Title: CELE_R02F11.4, Dynein axonemal light chain 1 in Caenorhabditis elegans

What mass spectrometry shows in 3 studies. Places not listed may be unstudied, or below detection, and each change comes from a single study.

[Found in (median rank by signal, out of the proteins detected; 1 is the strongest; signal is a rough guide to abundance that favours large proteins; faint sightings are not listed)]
  young adult: no. 3000 of 5400 (1 study)

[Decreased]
  adult day 12 vs adult day 2, both control RNAi — whole adult Caenorhabditis elegans worms fed E. coli HT115 — 2.1-fold (n=5)

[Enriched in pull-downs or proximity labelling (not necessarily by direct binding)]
  DAF-16::TurboID pull-down vs control line pull-down, wild-type background — streptavidin pull-downs of biotinylated proteins from whole Caenorhabditis elegans animals — quantified only in DAF-16 wild type (n=3)
  DAF-16::TurboID pull-down in daf-2(e1370) vs control line pull-down — streptavidin pull-downs of biotinylated proteins from whole Caenorhabditis elegans animals — quantified only in DAF-16 daf-2 (n=3)